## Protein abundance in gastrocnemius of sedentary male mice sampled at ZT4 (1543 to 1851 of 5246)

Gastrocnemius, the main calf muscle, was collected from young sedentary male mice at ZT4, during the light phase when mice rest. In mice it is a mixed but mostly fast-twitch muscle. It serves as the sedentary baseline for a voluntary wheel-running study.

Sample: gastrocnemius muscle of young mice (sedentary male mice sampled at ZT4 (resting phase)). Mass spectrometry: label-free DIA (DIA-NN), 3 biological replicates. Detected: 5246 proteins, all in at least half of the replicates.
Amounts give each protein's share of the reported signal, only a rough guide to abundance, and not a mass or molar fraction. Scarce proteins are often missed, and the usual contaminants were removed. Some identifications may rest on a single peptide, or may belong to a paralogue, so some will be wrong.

1543. Cdc42bpb – Serine/threonine-protein kinase MRCK beta [Q7TT50]	20 ppm
1544. Mri1 – Methylthioribose-1-phosphate isomerase [Q9CQT1]	20 ppm
1545. Igfbp5 – Insulin-like growth factor-binding protein 5 [Q07079]	20 ppm
1546. Anpep – Aminopeptidase N [P97449]	20 ppm
1547. Dctn1 – Dynactin subunit 1 [O08788]	20 ppm
1548. Atg3 – Ubiquitin-like-conjugating enzyme ATG3 [Q9CPX6]	20 ppm
1549. Akt1 – RAC-alpha serine/threonine-protein kinase [P31750]	20 ppm
1550. Cops8 – COP9 signalosome complex subunit 8 [Q8VBV7]	20 ppm
1551. Aoc3 – Amine oxidase [copper-containing] 3 [O70423]	20 ppm
1552. Nomo1 – BOS complex subunit NOMO1 [Q6GQT9]	20 ppm
1553. Arih1 – E3 ubiquitin-protein ligase ARIH1 [Q9Z1K5]	20 ppm
1554. Abcb7 – Iron-sulfur clusters transporter ABCB7, mitochondrial [Q61102]	20 ppm
1555. Rps6ka3 – Ribosomal protein S6 kinase alpha-3 [P18654]	20 ppm
1556. Iigp1 – Interferon-inducible GTPase 1 [Q9QZ85]	20 ppm
1557. Lars1 – Leucine--tRNA ligase, cytoplasmic [Q8BMJ2]	20 ppm
1558. Pgrmc2 – Membrane-associated progesterone receptor component 2 [Q80UU9]	20 ppm
1559. Psmb3 – Proteasome subunit beta type-3 [Q9R1P1]	19 ppm
1560. Pnp – Purine nucleoside phosphorylase [P23492]	19 ppm
1561. Asb2 – Ankyrin repeat and SOCS box protein 2 [Q8K0L0]	19 ppm
1562. Hdgf – Hepatoma-derived growth factor [P51859]	19 ppm
1563. Pepd – Xaa-Pro dipeptidase [Q11136]	19 ppm
1564. Marchf5 – E3 ubiquitin-protein ligase MARCHF5 [Q3KNM2]	19 ppm
1565. Actl6a – Actin-like protein 6A [Q9Z2N8]	19 ppm
1566. Nans – N-acetylneuraminate-9-phosphate synthase [Q99J77]	19 ppm
1567. C3 – Complement C3 [P01027]	19 ppm
1568. Creld1 – Protein disulfide isomerase Creld1 [Q91XD7]	19 ppm
1569. Aarsd1 – Alanyl-tRNA editing protein Aarsd1 [Q3THG9]	19 ppm
1570. Hmgcl – Hydroxymethylglutaryl-CoA lyase, mitochondrial [P38060]	19 ppm
1571. Echdc1 – Ethylmalonyl-CoA decarboxylase [Q9D9V3]	19 ppm
1572. Pcnt – Pericentrin (kendrin) [A0A1W2P737]	19 ppm
1573. Srsf3 – Serine/arginine-rich splicing factor 3 [P84104]	19 ppm
1574. Psmd5 – 26S proteasome non-ATPase regulatory subunit 5 [Q8BJY1]	19 ppm
1575. Col6a6 – Collagen alpha-6(VI) chain [Q8C6K9]	19 ppm
1576. Psmb5 – Proteasome subunit beta type-5 [O55234]	19 ppm
1577. Rhot1 – Mitochondrial Rho GTPase 1 [Q8BG51]	19 ppm
1578. Ube4a – Ubiquitin conjugation factor E4 [G3X9Y5]	19 ppm
1579. Brcc3 – Lys-63-specific deubiquitinase BRCC36 [P46737]	19 ppm
1580. Tmed2 – Transmembrane emp24 domain-containing protein 2 [Q9R0Q3]	19 ppm
1581. Ssr3 – Translocon-associated protein subunit gamma [Q9DCF9]	19 ppm
1582. Ccdc47 – PAT complex subunit CCDC47 [Q9D024]	19 ppm
1583. Ykt6 – Synaptobrevin homolog YKT6 [Q9CQW1]	19 ppm
1584. Hmox2 – Heme oxygenase 2 [O70252]	19 ppm
1585. Gsta4 – Glutathione S-transferase A4 [P24472]	19 ppm
1586. Pin1 – Peptidyl-prolyl cis-trans isomerase NIMA-interacting 1 [Q9QUR7]	19 ppm
1587. Eif3l – Eukaryotic translation initiation factor 3 subunit L [Q8QZY1]	19 ppm
1588. Ube2g1 – Ubiquitin-conjugating enzyme E2 G1 [P62254]	19 ppm
1589. Pgm5 – Phosphoglucomutase-like protein 5 [Q8BZF8]	19 ppm
1590. Lamtor3 – Ragulator complex protein LAMTOR3 [O88653]	19 ppm
1591. Usp47 – Ubiquitin carboxyl-terminal hydrolase 47 [Q8BY87]	19 ppm
1592. Clu – Clusterin [Q06890]	19 ppm
1593. Ptgr3 – Prostaglandin reductase-3 [Q8BGC4]	18 ppm
1594. Tpd52l2 – Tumor protein D52-like 2 [A2AUD5]	18 ppm
1595. Myl12a – Myosin, light chain 12A, regulatory, non-sarcomeric [Q6ZWQ9]	18 ppm
1596. Prorsd1 – Prolyl-tRNA synthetase associated domain-containing protein 1 [Q9D820]	18 ppm
1597. Rragd – Ras-related GTP-binding protein D [Q7TT45]	18 ppm
1598. Rnpep – Aminopeptidase B [Q8VCT3]	18 ppm
1599. Ddx6 – Probable ATP-dependent RNA helicase DDX6 [P54823]	18 ppm
1600. Mapre1 – Microtubule-associated protein RP/EB family member 1 [Q61166]	18 ppm
1601. Txndc5 – Thioredoxin domain-containing protein 5 [Q91W90]	18 ppm
1602. Acot9 – Acyl-coenzyme A thioesterase 9, mitochondrial [Q9R0X4]	18 ppm
1603. Rab39a – Ras-related protein Rab-39A [Q8BHD0]	18 ppm
1604. Tars1 – Threonine--tRNA ligase 1, cytoplasmic [Q9D0R2]	18 ppm
1605. Usp15 – Ubiquitin carboxyl-terminal hydrolase 15 [Q8R5H1]	18 ppm
1606. Actr3 – Actin-related protein 3 [Q99JY9]	18 ppm
1607. Capza1 – F-actin-capping protein subunit alpha [Q3UAS2]	18 ppm
1608. Cnpy2 – Protein canopy homolog 2 [Q9QXT0]	18 ppm
1609. Pitrm1 – Presequence protease, mitochondrial [Q8K411]	18 ppm
1610. Snx5 – Sorting nexin-5 [Q9D8U8]	18 ppm
1611. Coro1c – Coronin-1C [Q9WUM4]	18 ppm
1612. Lmod3 – Leiomodin-3 [E9QA62]	18 ppm
1613. Ptgr2 – Prostaglandin reductase 2 [Q8VDQ1]	18 ppm
1614. Fdx1 – Adrenodoxin, mitochondrial [P46656]	18 ppm
1615. Arpp19 – cAMP-regulated phosphoprotein 19 [P56212]	18 ppm
1616. Mfsd3 – Major facilitator superfamily domain-containing protein 3 [Q5U419]	18 ppm
1617. Dnaja3 – DnaJ homolog subfamily A member 3, mitochondrial [Q99M87]	18 ppm
1618. Enpp4 – Bis(5'-adenosyl)-triphosphatase enpp4 [Q8BTJ4]	18 ppm
1619. Ckb – Creatine kinase B-type [Q04447]	18 ppm
1620. Edf1 – Endothelial differentiation-related factor 1 [Q9JMG1]	18 ppm
1621. Filip1 – Filamin-A-interacting protein 1 [Q9CS72]	18 ppm
1622. Lactb – Serine beta-lactamase-like protein LACTB, mitochondrial [Q9EP89]	18 ppm
1623. Gnaq – Guanine nucleotide-binding protein G(q) subunit alpha [P21279]	18 ppm
1624. Tmed5 – Transmembrane emp24 domain-containing protein 5 [Q9CXE7]	18 ppm
1625. Myo1c – Unconventional myosin-Ic [Q9WTI7]	18 ppm
1626. Ipo7 – Importin-7 [Q9EPL8]	18 ppm
1627. Atp2b1 – Plasma membrane calcium-transporting ATPase 1 [G5E829]	18 ppm
1628. Arpc1a – Actin-related protein 2/3 complex subunit 1A [Q9R0Q6]	18 ppm
1629. Dad1 – Dolichyl-diphosphooligosaccharide--protein glycosyltransferase subunit DAD1 [P61804]	18 ppm
1630. Prmt5 – Protein arginine N-methyltransferase 5 [A0A0R4J049]	18 ppm
1631. Tmem43 – Transmembrane protein 43 [Q9DBS1]	18 ppm
1632. Kars1 – Lysine--tRNA ligase [Q99MN1]	18 ppm
1633. Usp9x – Ubiquitin carboxyl-terminal hydrolase 9X [P70398]	18 ppm
1634. Csrp1 – Cysteine and glycine-rich protein 1 [P97315]	18 ppm
1635. Dync1li1 – Cytoplasmic dynein 1 light intermediate chain 1 [Q8R1Q8]	18 ppm
1636. Sf3b3 – Splicing factor 3B subunit 3 [Q921M3]	18 ppm
1637. Apmap – Adipocyte plasma membrane-associated protein [Q9D7N9]	18 ppm
1638. Picalm – Phosphatidylinositol-binding clathrin assembly protein [Q570Z8]	18 ppm
1639. Pon2 – Serum paraoxonase/arylesterase 2 [Q62086]	18 ppm
1640. Slc27a1 – Long-chain fatty acid transport protein 1 [Q60714]	18 ppm
1641. Ccdc134 – Coiled-coil domain-containing protein 134 [Q8C7V8]	18 ppm
1642. Svs6 – Seminal vesicle secretory protein 6 [Q64356]	18 ppm, detected in 2 of 3
1643. Mark2 – Serine/threonine-protein kinase MARK2 [Q05512]	18 ppm
1644. Dusp13 [V9GXH4]	18 ppm
1645. Ate1 – Arginyl-tRNA--protein transferase 1 [Q9Z2A5]	18 ppm
1646. Top3b – DNA topoisomerase 3-beta-1 [Q9Z321]	18 ppm
1647. Timm44 – Mitochondrial import inner membrane translocase subunit TIM44 [O35857]	18 ppm
1648. Hmgb3 – High mobility group protein B3 [O54879]	18 ppm, detected in 2 of 3
1649. Atp8a1 – Phospholipid-transporting ATPase IA [P70704]	18 ppm
1650. Gapvd1 – GTPase-activating protein and VPS9 domain-containing protein 1 [Q6PAR5]	18 ppm
1651. Eepd1 – Endonuclease/exonuclease/phosphatase family domain-containing protein 1 [Q3TGW2]	18 ppm
1652. Msrb1 – Methionine-R-sulfoxide reductase B1 [Q9JLC3]	17 ppm
1653. Psme1 – Proteasome activator complex subunit 1 [P97371]	17 ppm
1654. Xpo1 – Exportin-1 [Q6P5F9]	17 ppm
1655. Ucp3 – Putative mitochondrial transporter UCP3 [P56501]	17 ppm
1656. Mecr – Enoyl-[acyl-carrier-protein] reductase, mitochondrial [Q9DCS3]	17 ppm
1657. Osbp – Oxysterol-binding protein 1 [Q3B7Z2]	17 ppm
1658. Fgb – Fibrinogen beta chain [Q8K0E8]	17 ppm
1659. Mob1b/Mob1a – MOB kinase activator 1B [Q8BPB0]	17 ppm
1660. Vwa5a – von Willebrand factor A domain-containing protein 5A [Q99KC8]	17 ppm
1661. Gnai2 – Guanine nucleotide-binding protein G(i) subunit alpha-2 [P08752]	17 ppm
1662. Hmgb2 – High mobility group protein B2 [P30681]	17 ppm
1663. Rab35 – Ras-related protein Rab-35 [Q6PHN9]	17 ppm
1664. Nup98 – Nuclear pore complex protein Nup98-Nup96 [A0A1B0GSX7]	17 ppm
1665. Mipep – Mitochondrial intermediate peptidase [A6H611]	17 ppm
1666. Ranbp1 – Ran-specific GTPase-activating protein [P34022]	17 ppm
1667. Hnrnpm – Heterogeneous nuclear ribonucleoprotein M [Q9D0E1]	17 ppm
1668. Map2k2 – Dual specificity mitogen-activated protein kinase kinase 2 [Q63932]	17 ppm
1669. Tomm22 – Mitochondrial import receptor subunit TOM22 homolog [Q9CPQ3]	17 ppm
1670. Nexn – Nexilin [A0A0G2JEX1]	17 ppm
1671. Rbmx – RNA-binding motif protein, X chromosome [Q9WV02]	17 ppm
1672. Mars1 – Methionine--tRNA ligase, cytoplasmic [E9QB02]	17 ppm
1673. Epm2a – Laforin [Q9WUA5]	17 ppm
1674. Gstz1 – Maleylacetoacetate isomerase [Q9WVL0]	17 ppm
1675. Plcd4 – 1-phosphatidylinositol 4,5-bisphosphate phosphodiesterase delta-4 [Q8K3R3]	17 ppm
1676. Msra – Mitochondrial peptide methionine sulfoxide reductase [Q9D6Y7]	17 ppm
1677. Eif3e – Eukaryotic translation initiation factor 3 subunit E [P60229]	17 ppm
1678. Vat1 – Synaptic vesicle membrane protein VAT-1 homolog [Q62465]	17 ppm
1679. Lcmt1 – Leucine carboxyl methyltransferase 1 [A2RTH5]	17 ppm
1680. Pfdn2 – Prefoldin subunit 2 [O70591]	17 ppm
1681. Gfm1 – Elongation factor G, mitochondrial [Q8K0D5]	17 ppm
1682. Ighg2b – Immunoglobulin heavy constant gamma 2B [A0A0A6YVP0]	17 ppm
1683. Adck1 – AarF domain-containing protein kinase 1 [Q9D0L4]	17 ppm
1684. Ppp2r5a – Serine/threonine-protein phosphatase 2A 56 kDa regulatory subunit alpha isoform [Q6PD03]	17 ppm
1685. Srprb – Signal recognition particle receptor subunit beta [P47758]	17 ppm
1686. Psma5 – Proteasome subunit alpha type-5 [Q9Z2U1]	17 ppm
1687. Ap2s1 – AP-2 complex subunit sigma [P62743]	17 ppm
1688. Osbpl1a – Oxysterol-binding protein-related protein 1 [Q91XL9]	17 ppm
1689. Q91V76 – Ester hydrolase C11orf54 homolog	17 ppm
1690. Adi1 – Acireductone dioxygenase [Q99JT9]	17 ppm
1691. Rpl37a – Large ribosomal subunit protein eL43 [P61514]	17 ppm
1692. Ppp2r2d – Serine/threonine-protein phosphatase 2A 55 kDa regulatory subunit B delta isoform [Q925E7]	17 ppm
1693. Tor1aip1 – Torsin-1A-interacting protein 1 [Q921T2]	17 ppm
1694. Cat – Catalase [P24270]	17 ppm
1695. S100a11 – Protein S100-A11 [P50543]	17 ppm
1696. Pcyox1 – Prenylcysteine oxidase 1 [Q9CQF9]	17 ppm
1697. Synj2bp – Synaptojanin-2-binding protein [Q9D6K5]	16 ppm
1698. Pdk4 – [Pyruvate dehydrogenase (acetyl-transferring)] kinase isozyme 4, mitochondrial [O70571]	16 ppm
1699. Dynll1 – Dynein light chain 1, cytoplasmic [P63168]	16 ppm
1700. Gsk3b – Glycogen synthase kinase-3 beta [Q9WV60]	16 ppm
1701. Txndc12 – Thioredoxin domain-containing protein 12 [Q9CQU0]	16 ppm
1702. Ubap2l – Ubiquitin-associated protein 2-like [Q80X50]	16 ppm
1703. Dglucy – D-glutamate cyclase, mitochondrial [Q8BH86]	16 ppm
1704. Rbx1 – E3 ubiquitin-protein ligase RBX1 [P62878]	16 ppm
1705. Rpl32 – Large ribosomal subunit protein eL32 [P62911]	16 ppm
1706. Myl9 – Myosin regulatory light polypeptide 9 [Q9CQ19]	16 ppm
1707. Tmem126a – Transmembrane protein 126A [Q9D8Y1]	16 ppm
1708. Q8VE95 – UPF0598 protein C8orf82 homolog	16 ppm
1709. Ssbp1 – Single-stranded DNA-binding protein [Q8R2K3]	16 ppm
1710. Lsmem2 – Leucine-rich single-pass membrane protein 2 [A0A571BE98]	16 ppm
1711. Psma6 – Proteasome subunit alpha type-6 [Q9QUM9]	16 ppm
1712. Txnrd2 – Thioredoxin reductase 2, mitochondrial [Q9JLT4]	16 ppm
1713. Rbbp9 – Serine hydrolase RBBP9 [O88851]	16 ppm
1714. Scn4a – Sodium channel protein type 4 subunit alpha [Q9ER60]	16 ppm
1715. Mfn1 – Mitofusin-1 [Q811U4]	16 ppm
1716. Abcd3 – ATP-binding cassette sub-family D member 3 [P55096]	16 ppm
1717. Grwd1 – Glutamate-rich WD repeat-containing protein 1 [Q810D6]	16 ppm
1718. Mob4 – MOB-like protein phocein [Q6PEB6]	16 ppm
1719. Cyrib – CYFIP-related Rac1 interactor B [Q921M7]	16 ppm
1720. Rcsd1 – CapZ-interacting protein [Q3UZA1]	16 ppm
1721. Smtn – Smoothelin [Q9D7A0]	16 ppm
1722. Naa50 – N-alpha-acetyltransferase 50 [Q6PGB6]	16 ppm
1723. Ddx19a – ATP-dependent RNA helicase DDX19A [Q61655]	16 ppm
1724. Vwa8 – von Willebrand factor A domain-containing protein 8 [Q8CC88]	16 ppm
1725. Tnxb – Tenascin XB [A0A5F8MPH8]	16 ppm
1726. Mob2 – MOB kinase activator 2 [Q8VI63]	16 ppm
1727. Rabggta – Geranylgeranyl transferase type-2 subunit alpha [Q9JHK4]	16 ppm
1728. Eri3 – ERI1 exoribonuclease 3 [Q8C460]	16 ppm
1729. Hsd17b4 – Peroxisomal multifunctional enzyme type 2 [P51660]	16 ppm
1730. Ckap5 – Cytoskeleton-associated protein 5 [A0A0R4J0K2]	16 ppm
1731. Ndufaf4 – NADH dehydrogenase [ubiquinone] 1 alpha subcomplex assembly factor 4 [Q9D1H6]	16 ppm
1732. Gng5 – Guanine nucleotide-binding protein G(I)/G(S)/G(O) subunit gamma-5 [Q80SZ7]	16 ppm
1733. Sgta – Small glutamine-rich tetratricopeptide repeat-containing protein alpha [Q8BJU0]	16 ppm
1734. Psmg1 – Proteasome assembly chaperone 1 [Q9JK23]	16 ppm
1735. Supv3l1 – ATP-dependent RNA helicase SUPV3L1, mitochondrial [Q80YD1]	16 ppm
1736. Apoc1 – Apolipoprotein C-I [P34928]	16 ppm
1737. H2-Q10 – H-2 class I histocompatibility antigen, Q10 alpha chain [P01898]	16 ppm
1738. Pter – N-acetyltaurine hydrolase [Q60866]	16 ppm
1739. Dctn3 – Dynactin subunit 3 [Q9Z0Y1]	16 ppm
1740. Hscb – Iron-sulfur cluster co-chaperone protein HscB [A0A0R4J0T0]	16 ppm
1741. Txn2 – Thioredoxin, mitochondrial [P97493]	16 ppm
1742. Cacng6 – Voltage-dependent calcium channel gamma-6 subunit [Q8VHW3]	16 ppm
1743. Glrx2 – Glutaredoxin-2, mitochondrial [Q923X4]	16 ppm
1744. Tmem14c – Transmembrane protein 14C [Q9CQN6]	16 ppm
1745. Atp6v1b2 – V-type proton ATPase subunit B, brain isoform [P62814]	16 ppm
1746. Abra – Actin-binding Rho-activating protein [Q8BUZ1]	16 ppm
1747. Cav3 – Caveolin-3 [P51637]	16 ppm
1748. Cavin3 – Caveolae-associated protein 3 [Q91VJ2]	16 ppm
1749. Rbbp7 – Histone-binding protein RBBP7 [Q60973]	16 ppm
1750. Nenf – Neudesin [Q9CQ45]	16 ppm
1751. Mfap2 – Microfibrillar-associated protein 2 [P55002]	16 ppm
1752. Glul – Glutamine synthetase [P15105]	16 ppm
1753. Thtpa – Thiamine-triphosphatase [Q8JZL3]	16 ppm
1754. Hikeshi – Protein Hikeshi [Q9DD02]	16 ppm
1755. Palld – Palladin [Q9ET54]	16 ppm
1756. Sirt5 – NAD-dependent protein deacylase sirtuin-5, mitochondrial [Q8K2C6]	15 ppm
1757. Srsf7 – Serine/arginine-rich splicing factor 7 [Q8BL97]	15 ppm
1758. Tfg – PB1 domain-containing protein [Q9D828]	15 ppm
1759. Rras – Ras-related protein R-Ras [P10833]	15 ppm
1760. Map1lc3b – Microtubule-associated protein 1 light chain 3 beta [Q9CQV6]	15 ppm
1761. Tsg101 – Tumor susceptibility gene 101 protein [Q61187]	15 ppm
1762. Tial1 – Nucleolysin TIAR [Q921W2]	15 ppm
1763. Uqcc1 – Ubiquinol-cytochrome c reductase complex assembly factor 1 [Q9CWU6]	15 ppm
1764. Afg3l2 – Mitochondrial inner membrane m-AAA protease component AFG3L2 [Q8JZQ2]	15 ppm
1765. Tmem38b – Trimeric intracellular cation channel type B [Q9DAV9]	15 ppm
1766. Bcap29 – B-cell receptor-associated protein 29 [Q61334]	15 ppm
1767. Atpaf1 – ATP synthase mitochondrial F1 complex assembly factor 1 [Q811I0]	15 ppm
1768. Uqcc2 – Ubiquinol-cytochrome c reductase complex assembly factor 2 [Q9CQY6]	15 ppm
1769. Copg1 – Coatomer subunit gamma-1 [Q9QZE5]	15 ppm
1770. Eif3b – Eukaryotic translation initiation factor 3 subunit B [Q8CIJ3]	15 ppm
1771. Abcb8 – Mitochondrial potassium channel ATP-binding subunit [Q9CXJ4]	15 ppm
1772. Etf1 – Eukaryotic peptide chain release factor subunit 1 [Q8BWY3]	15 ppm
1773. Lasp1 – LIM and SH3 domain protein 1 [Q61792]	15 ppm
1774. Ppp5c – Serine/threonine-protein phosphatase 5 [Q60676]	15 ppm
1775. Rragc – Ras-related GTP-binding protein C [Q99K70]	15 ppm
1776. Sec13 – Protein SEC13 homolog [Q9D1M0]	15 ppm
1777. Chchd10 – CHCH domain-containing protein [Q2V056]	15 ppm
1778. Lzic – Protein LZIC [Q8K3C3]	15 ppm
1779. Ap2m1 – AP-2 complex subunit mu [P84091]	15 ppm
1780. Nes – Nestin [Q6P5H2]	15 ppm
1781. Gng12 – Guanine nucleotide-binding protein G(I)/G(S)/G(O) subunit gamma-12 [Q9DAS9]	15 ppm
1782. Gpihbp1 – Glycosylphosphatidylinositol-anchored high density lipoprotein-binding protein 1 [Q9D1N2]	15 ppm
1783. Lactb2 – Endoribonuclease LACTB2 [Q99KR3]	15 ppm
1784. Copb2 – Coatomer subunit beta' [O55029]	15 ppm
1785. Hras – GTPase HRas [Q61411]	15 ppm
1786. Vps4a – Vacuolar protein sorting-associated protein 4A [Q8VEJ9]	15 ppm
1787. Ap1b1 – AP-1 complex subunit beta-1 [O35643]	15 ppm
1788. Acy1 – N-acyl-aliphatic-L-amino acid amidohydrolase [A0A0R4J050]	15 ppm
1789. Cd9 – CD9 antigen [P40240]	15 ppm
1790. Rbm38 – RNA-binding protein 38 [Q62176]	15 ppm
1791. Tmx1 – Thioredoxin-related transmembrane protein 1 [Q8VBT0]	15 ppm
1792. Cast – Calpastatin [P51125]	15 ppm
1793. Sephs1 – Selenide, water dikinase 1 [Q8BH69]	15 ppm
1794. Dpysl3 – Dihydropyrimidinase-like 3 [E9PWE8]	15 ppm
1795. Eif3h – Eukaryotic translation initiation factor 3 subunit H [Q91WK2]	15 ppm
1796. Nudt3 – Diphosphoinositol polyphosphate phosphohydrolase 1 [Q9JI46]	15 ppm
1797. Apex1 – DNA repair nuclease/redox regulator APEX1 [P28352]	15 ppm
1798. Timmdc1 – Complex I assembly factor TIMMDC1, mitochondrial [Q8BUY5]	15 ppm
1799. Ccdc90b – Coiled-coil domain-containing protein 90B, mitochondrial [Q8C3X2]	15 ppm
1800. Lman1 – Protein ERGIC-53 [Q9D0F3]	15 ppm
1801. Csde1 – Cold shock domain-containing protein E1 [Q91W50]	15 ppm
1802. Ide – Insulin-degrading enzyme [Q8CGB9]	15 ppm
1803. Uba3 – NEDD8-activating enzyme E1 catalytic subunit [Q8C878]	15 ppm
1804. Bles03 – UPF0696 protein C11orf68 homolog [Q8VD62]	15 ppm
1805. Rps27l – Small ribosomal subunit protein eS27-like [Q6ZWY3]	15 ppm
1806. Zmpste24 – CAAX prenyl protease 1 homolog [Q80W54]	14 ppm
1807. Rab5b – Ras-related protein Rab-5B [P61021]	14 ppm
1808. Mrps23 – Small ribosomal subunit protein mS23 [Q8VE22]	14 ppm
1809. Homez – Homeodomain leucine zipper-encoding gene [D3YV74]	14 ppm, detected in 2 of 3
1810. Map1lc3a – Microtubule-associated protein 1 light chain 3 alpha [Q91VR7]	14 ppm
1811. Prkcsh – Glucosidase 2 subunit beta [O08795]	14 ppm
1812. Mfap4 – Microfibril-associated glycoprotein 4 [Q9D1H9]	14 ppm
1813. Sqstm1 – Sequestosome-1 [Q64337]	14 ppm
1814. Serpinf1 – Pigment epithelium-derived factor [P97298]	14 ppm
1815. Ccdc43 – Coiled-coil domain-containing protein 43 [Q9CR29]	14 ppm
1816. Ablim2 – Actin-binding LIM protein 2 [E9Q4K0]	14 ppm
1817. Snrpd3 – Small nuclear ribonucleoprotein Sm D3 [P62320]	14 ppm
1818. Timm50 – Mitochondrial import inner membrane translocase subunit TIM50 [Q9D880]	14 ppm
1819. Chmp4b – Charged multivesicular body protein 4b [Q9D8B3]	14 ppm
1820. Lamp1 – Lysosome-associated membrane glycoprotein 1 [P11438]	14 ppm
1821. Fam210a – Protein FAM210A [Q8BGY7]	14 ppm
1822. Serpinf2 – Alpha-2-antiplasmin [Q61247]	14 ppm
1823. Slc25a15 – Mitochondrial ornithine transporter 1 [Q9WVD5]	14 ppm
1824. Prnp – Major prion protein [P04925]	14 ppm
1825. Atad1 – Outer mitochondrial transmembrane helix translocase [Q9D5T0]	14 ppm
1826. Emc7 – Endoplasmic reticulum membrane protein complex subunit 7 [Q9EP72]	14 ppm
1827. Tsnax – Translin-associated protein X [Q9QZE7]	14 ppm
1828. Mief2 – Mitochondrial dynamics protein MID49 [Q5NCS9]	14 ppm
1829. Fus – RNA-binding protein FUS [P56959]	14 ppm
1830. Plcl2 – Inactive phospholipase C-like protein 2 [Q8K394]	14 ppm
1831. Msi2 – RNA-binding protein Musashi homolog 2 [Q920Q6]	14 ppm
1832. Bpnt2 – Golgi-resident adenosine 3',5'-bisphosphate 3'-phosphatase [Q80V26]	14 ppm
1833. Paip1 – Polyadenylate-binding protein-interacting protein 1 [F6Y616]	14 ppm
1834. Asah1 – Acid ceramidase [Q9WV54]	14 ppm
1835. Lama4 – Laminin subunit alpha-4 [P97927]	14 ppm
1836. Szrd1 – SUZ RNA-binding domain-containing [Q6NXN1]	14 ppm
1837. Hook3 – Protein Hook homolog 3 [Q8BUK6]	14 ppm
1838. Dhrs7b – Dehydrogenase/reductase SDR family member 7B [Q99J47]	14 ppm
1839. Ddah2 – Putative hydrolase DDAH2 [Q99LD8]	14 ppm
1840. Ufsp2 – Ufm1-specific protease 2 [Q99K23]	14 ppm
1841. Hspa1a – Heat shock 70 kDa protein 1A [Q61696]	14 ppm
1842. Tmem167a – Protein kish-A [Q9CR64]	14 ppm
1843. Plaa – Phospholipase A-2-activating protein [P27612]	14 ppm
1844. Nudt16 – U8 snoRNA-decapping enzyme [Q6P3D0]	14 ppm
1845. Plp2 – Proteolipid protein 2 [Q9R1Q7]	14 ppm
1846. Myo18b – Myosin XVIIIb [E9PV66]	14 ppm
1847. Fndc3b – Fibronectin type III domain-containing protein 3B [Q6NWW9]	14 ppm
1848. Bckdk – Branched-chain alpha-ketoacid dehydrogenase kinase [O55028]	14 ppm
1849. Ankhd1 – Ankyrin repeat and KH domain containing 1 [E9PUR0]	14 ppm
1850. Hectd1 – E3 ubiquitin-protein ligase [F8WIE5]	14 ppm
1851. Ube2z – Ubiquitin-conjugating enzyme E2 Z [Q3UE37]	14 ppm